# N-Formylanthranilic acid

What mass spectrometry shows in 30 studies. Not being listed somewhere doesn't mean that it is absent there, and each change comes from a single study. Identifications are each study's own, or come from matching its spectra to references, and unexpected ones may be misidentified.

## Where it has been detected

  blood plasma (Homo sapiens)	9 studies
  blood plasma (Mus musculus)	4 studies
  urine (Homo sapiens)	3 studies
  feces (Homo sapiens)	2 studies
  blood serum (Mus musculus)	2 studies
  blood serum (Homo sapiens)	1 study
  blood serum (Homo sapiens with Plasmodium falciparum)	1 study
  IMR-90 cells (Homo sapiens)	1 study
  blood plasma (Macaca mulatta)	1 study
  feces (Mus musculus)	1 study
  blood plasma (Mus musculus with Plasmodium chabaudi)	1 study
  kidney (Mus musculus)	1 study
  cecum (Mus musculus with Escherichia coli)	1 study
  cecum (Mus musculus)	1 study
  heart (Mus musculus)	1 study
  colon contents (Mus musculus)	1 study
  cecal contents (Mus musculus)	1 study
  colon mucosa (Mus musculus)	1 study
  rumen fluid (Ovis aries)	1 study
  hippocampus (Rattus norvegicus)	1 study
  blood plasma (Rattus norvegicus)	1 study
  feces (microbial community with Homo sapiens)	1 study

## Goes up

  low-dose glucagon infusion 71 h vs before infusion [blood plasma of healthy adults with overweight or obesity]: 1.8× (n=11)
  high-dose glucagon infusion 71 h vs before infusion [blood plasma of healthy adults with overweight or obesity]: 2.1× (n=10)
  low-dose glucagon vs placebo, both at 71 h of infusion [blood plasma of healthy adults with overweight or obesity]: 1.7× (n=10)
  high-dose glucagon vs placebo, both at 71 h of infusion [blood plasma of healthy adults with overweight or obesity]: 2.3× (n=10)
  Plasmodium falciparum malaria vs before infection [serum of children]: 2.5× (n=99)
  LPS and immune complexes for 72 h vs M0 (M-CSF only) [human macrophages differentiated in culture from CD14+ blood monocytes with M-CSF]: quantified only in LPS/IC 72 h (n=3)
  IFN-gamma and LPS for 72 h vs M0 (M-CSF only) [human macrophages differentiated in culture from CD14+ blood monocytes with M-CSF]: quantified only in IFNg/LPS 72 h (n=3)

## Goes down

  Plasmodium chabaudi infection vs uninfected [plasma of female NZO/HILtJ mice]: 2× (n=10)
  30% caloric restriction vs ad libitum diet, SIV infected after 11 months of antiretroviral therapy [plasma of adult rhesus macaques]: 1.6× (n=6)
  amoxicillin vs vehicle [luminal contents of the cecum of C57BL/6 mice]: 2.5× (n=6)
  amoxicillin vs vehicle [luminal contents of the colon of C57BL/6 mice]: 2.5× (n=5)